## DPEP1 Dipeptidase 1 in Homo sapiens [P16444]

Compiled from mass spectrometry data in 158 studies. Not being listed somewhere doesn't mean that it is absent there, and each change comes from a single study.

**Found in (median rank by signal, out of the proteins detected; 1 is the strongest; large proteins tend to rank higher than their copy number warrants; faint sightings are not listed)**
LS1034 cells	#150 of 7900 (1 study)
stool	#41 of 370 (1 study)
kidney tubulointerstitium	#200 of 6800 (1 study)
LS180 cells	#280 of 11000 (1 study)
kidney	#150 of 2700 (10 studies, middle half 88 to 200)
feces (microbial community with Homo sapiens)	#68 of 500 (4 studies, 31 to 120)
ileal surface epithelium	#110 of 1100 (1 study)
SW1463 cells	#380 of 8600 (1 study)
pancreas	#210 of 2600 (6 studies, 110 to 260)
feces	#120 of 610 (1 study)
kidney tubules	#350 of 5000 (1 study)
kidney cortex	#350 of 4600 (2 studies, 300 to 400)
stool microbiome (microbial community with Homo sapiens)	#150 of 720 (1 study)
colorectal cancer organoids	#350 of 3700 (2 studies, 320 to 390)
tubulointerstitium	#210 of 1300 (1 study)
urine	#200 of 990 (12 studies, middle half 150 to 270)
exocrine pancreas	#600 of 5800 (2 studies)
3D intestinal model	#310 of 1100 (1 study)
testis	#610 of 3900 (2 studies, 430 to 790)
gut microbiome (microbial community with Homo sapiens)	#280 of 790 (1 study)
terminal ileum	#400 of 1500 (1 study)
LS174T cells	#730 of 4700 (2 studies, 490 to 970)
ileum	#650 of 3500 (1 study)
intestine	#570 of 2400 (2 studies, 400 to 750)
3D intestinal model (Homo sapiens with Entamoeba histolytica)	#470 of 1200 (1 study)
exocrine pancreas parenchyma	#670 of 2500 (1 study)
glomerulus	#580 of 1800 (3 studies, 520 to 1100)
liver metastasis	#1300 of 7000 (1 study)
stem cell-derived islets	#1100 of 4700 (1 study)
jejunal mucosa	#1300 of 6400 (1 study)
oocytes	#770 of 1900 (1 study)
pancreatic tumor	#1500 of 7600 (3 studies, 780 to 3100)
amniotic fluid	#740 of 1700 (2 studies, 610 to 880)
2-cell embryo	#1600 of 6100 (1 study)
colon	#1100 of 2600 (4 studies, 160 to 2300)
jejunal enterocytes	#1600 of 6200 (1 study)
germinal vesicle oocytes	#1700 of 6000 (1 study)
pancreatic islets	#1600 of 4700 (3 studies, 540 to 3200)
colorectal tumor	#1700 of 5100 (4 studies, 1200 to 1900)
bile duct	#1700 of 4600 (1 study)
municipal wastewater influent (microbial community with Homo sapiens)	#2400 of 9000 (1 study)
pancreatic stroma	#1100 of 2000 (1 study)
sperm	#1800 of 5000 (4 studies, 1300 to 2000)
induced hepatocytes	#2000 of 5900 (1 study)
GP2d cells	#2100 of 6200 (1 study)
pancreatic neuroendocrine neoplasm	#2500 of 7000 (1 study)
colon organoids	#2600 of 7500 (1 study)
jejunal enteroids	#2700 of 6700 (1 study)
MUTZ-3 cells	#2200 of 4200 (1 study)
HPNE cells	#2400 of 4900 (1 study)
AsPC-1 cells	#2900 of 6700 (1 study)
SW620 cells	#2700 of 5700 (2 studies, 1800 to 3500)
bone marrow plasma cells	#2600 of 4900 (2 studies, 2000 to 3100)
HepG2 cells	#3100 of 7000 (14 studies, middle half 2500 to 4000)
rectal cancer	#2700 of 4000 (1 study)
Caco-2 cells	#3100 of 5200 (1 study)
transplanted colon organoids	#3000 of 4700 (1 study)
colon goblet cells	#3600 of 6800 (1 study)
SW480 cells	#4100 of 8200 (2 studies, 3000 to 5300)
MDA-MB-468 cells	#4700 of 11000 (1 study)
HT-29 cells	#4100 of 8000 (2 studies, 3400 to 4700)
melanoma	#3900 of 7300 (1 study)
OCI-AML5 cells	#3600 of 5900 (1 study)
ovarian tumor	#3800 of 6400 (1 study)
intestinal epithelial cell monolayers	#3500 of 5500 (1 study)
U937 cells	#3800 of 6400 (1 study)
iPSC-derived cardiomyocytes	#4000 of 6500 (1 study)
choroid plexus organoids	#3900 of 6300 (1 study)
MIA PaCa-2 cells	#4700 of 8600 (1 study)
lung	#4900 of 8800 (1 study)
HEK293 cells	#5500 of 11000 (1 study)
lung tumor	#4500 of 6800 (2 studies, 4200 to 4700)
1321N1 cells	#6200 of 11000 (1 study)

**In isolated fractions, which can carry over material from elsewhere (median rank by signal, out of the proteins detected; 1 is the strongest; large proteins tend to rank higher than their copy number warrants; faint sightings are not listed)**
NALM-6 cells, SMA-resistant membranes	#5 of 580 (1 study)
plasma cells, cell surface	#42 of 3500 (1 study)
urine, extracellular vesicles	#49 of 1100 (11 studies, middle half 30 to 110)
DiFi cells, extracellular nanoparticles	#58 of 1300 (1 study)
LS1034 cells, culture medium	#170 of 5700 (1 study)
wastewater, soluble fraction (Homo sapiens with Sus scrofa with Gallus gallus with Bos taurus with Rattus norvegicus with Mus musculus)	#64 of 620 (1 study)
amniotic fluid, extracellular vesicles	#170 of 3400 (3 studies, 59 to 210)
kidney tubulointerstitium, cellular fraction	#180 of 2000 (1 study)
Caco-2 cells, extracellular vesicles	#170 of 1700 (1 study)
glomerulus, cellular fraction	#260 of 2300 (1 study)
glomerulus, extracellular matrix-enriched fraction	#180 of 1100 (1 study)
TOM-1 cells, cell surface	#270 of 2300 (1 study)
kidney tubulointerstitium, extracellular matrix-enriched fraction	#290 of 1500 (1 study)
DiFi cells, supermeres	#270 of 1100 (2 studies, 110 to 430)
KG-1a cells, SMA-resistant membranes	#560 of 2700 (1 study)
RS4;11 cells, cell surface	#620 of 2600 (1 study)

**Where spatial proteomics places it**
mitochondrion (UniProt gives apical cell membrane and cell projection)	NCI-H1975 cells

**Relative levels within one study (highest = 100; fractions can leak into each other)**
large intestine cancer cell lines 100, thyroid cancer cells 57, pleura cancer cell lines 11, autonomic ganglia cancer cell lines 7
TOM-1 cells cell surface 100, RS4;11 cells cell surface 18
MHH-CALL-4 cells 100, TMD5 cells 93, COG-LL-355h cells 84, MHH-CALL-2 cells 78, down to CCRF-HSB-2 cells 9
AsPC-1 cells 100, Panc 10.05 cells 13
fractions of DiFi cells: extracellular vesicles 100, heavy extracellular vesicles 39, non-vesicular fraction 4

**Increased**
development group (neonates and infants) vs children and adults [brain microvessels isolated from post-mortem human cortex]: 5.2x (n=10)
colon tumour vs non-tumour mucosa [extracellular vesicles isolated from the interstitium of human colon tissue]: 3.8x (n=10)
primary colorectal cancer tumour vs normal colon tissue [formalin-fixed paraffin-embedded tissue from colorectal cancer patients]: 40x (n=16)
colorectal cancer vs adenoma [colorectal carcinoma tissue vs colorectal adenoma tissue]: 5.2x (n=30)
3D bioreactor vs 2D plate culture, supermeres [conditioned medium of human DiFi colorectal cancer cells]: 2.5x (n=3)
day 11 of differentiation vs day 0 iPSCs [human Ff-I01 iPSCs differentiated into hepatocyte-like cells in 2D culture]: 5.2x (n=3)
day 13 of differentiation vs day 0 iPSCs [human Ff-I01 iPSCs differentiated into hepatocyte-like cells in 2D culture]: 9.1x (n=3)
day 17 of differentiation vs day 0 iPSCs [human Ff-I01 iPSCs differentiated into hepatocyte-like cells in 2D culture]: 9.9x (n=2)
day 21 of differentiation vs day 0 iPSCs [human Ff-I01 iPSCs differentiated into hepatocyte-like cells in 2D culture]: 2.2x (n=3)
apical-out suspension culture vs Matrigel culture, both in differentiation medium for 6 days [human jejunal enteroids derived from adult stem cells]: 2.6x (n=4)
prostratin vs untreated [human U937 promonocytic cells]: 1.7x (n=3)

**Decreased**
adrenocortical tumour vs normal adrenal tissue [adrenal gland tissue from children]: 1.9x (n=32)
term vs second trimester gestation [extracellular vesicles isolated from human amniotic fluid]: 3.7x (n=6)
interferon gamma (600 ng/ml, 48 h) vs DMSO vehicle control [colorectal cancer patient-derived organoid cells expanded in culture]: 1.6x (n=3)
neoplastic parenchyma vs histologically healthy acinar parenchyma [microdissected parenchymal regions of pancreas from pancreatic ductal adenocarcinoma patients]: 7.7x (n=9)
HNF4A DNA-binding domain deletion vs wild type, at day 9 [hepatic progenitor cells (day 9 of differentiation) derived from human embryonic stem cells]: quantified only in Day 9 WT (n=4)
acetaminophen vs DMSO vehicle [human HepG2 hepatoma cells]: 1.6x (n=3)
PRMT6 knockout vs none, both in JMJD5 knockout cells [human HepG2 cells]: 1.6x (n=3)
ulcer edge vs paired non-involved tissue [ileal biopsies from patients with Crohn's disease]: 2x (n=8)
day 1 vs day 0 of neuronal differentiation [H9 human embryonic stem cells differentiating into induced neurons by NGN2 induction]: 1.4x (n=2)
day 2 vs day 0 of neuronal differentiation [H9 human embryonic stem cells differentiating into induced neurons by NGN2 induction]: 4.6x (n=2)
day 4 vs day 0 of neuronal differentiation [H9 human embryonic stem cells differentiating into induced neurons by NGN2 induction]: 13x (n=2)
day 6 vs day 0 of neuronal differentiation [H9 human embryonic stem cells differentiating into induced neurons by NGN2 induction]: 34x (n=2); this study has 2 more such comparisons
ischemia-reperfusion stage 2 vs normal tissue [human intestine tissue]: 3.1x (n=3)
polyomavirus BK nephropathy vs stable graft function control [formalin-fixed paraffin-embedded kidney transplant biopsies from patients]: 2.9x (n=5, technical repeats)
IFN-γ (48 h) vs no IFN-γ, both with PTP4A1 siRNA [human NCI-H1944 lung adenocarcinoma cells]: 1.4x (n=3)
pancreatic ductal adenocarcinoma vs normal [formalin-fixed paraffin-embedded pancreas tissue from people]: 37x (n=9)
oxaliplatin vs untreated, both with OGT knockdown [human SW620 colorectal cancer cells]: 4.6x (n=3)
SW620 vs SW480 cells [human SW620 colorectal adenocarcinoma cells vs human SW480 colorectal adenocarcinoma cells]: 1.4x (n=3)
CKD stage 5 vs healthy controls [urine of adult people]: 11x (n=6)
CKD stage 5 vs CKD stage 1 [urine of adult people]: 11x (n=9)
recipients 4 weeks after transplantation vs donors before transplantation [urine of people in living kidney transplantation]: 3.1x (n=23)

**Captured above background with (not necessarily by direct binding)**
basolateral biotinylated pull-down vs non-biotinylated background [NeutrAvidin pull-downs from polarized human T84 cell monolayers on transwell inserts]: 7.8x (n=4)

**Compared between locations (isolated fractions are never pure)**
exomeres vs extracellular vesicle pellet, 2D culture [conditioned medium of human DiFi colorectal cancer cells]: 4.8x lower (n=3)
supermeres vs extracellular vesicle pellet, 2D culture [conditioned medium of human DiFi colorectal cancer cells]: 13x lower (n=3)
supermeres vs extracellular vesicle pellet, 3D culture [conditioned medium of human DiFi colorectal cancer cells]: 2.7x lower (n=3)
non-vesicular fraction vs small EVs [conditioned medium of human DiFi colorectal cancer cells grown in a 3D hollow-fiber bioreactor]: 23x lower (n=4)
islets vs exocrine tissue, non-pregnant [Homo sapiens]: 9.5x lower (n=6)
RS4;11 B-ALL cells vs EBV B lymphoblastoid cells [Homo sapiens cell surface]: quantified only in RS4;11 (n=3)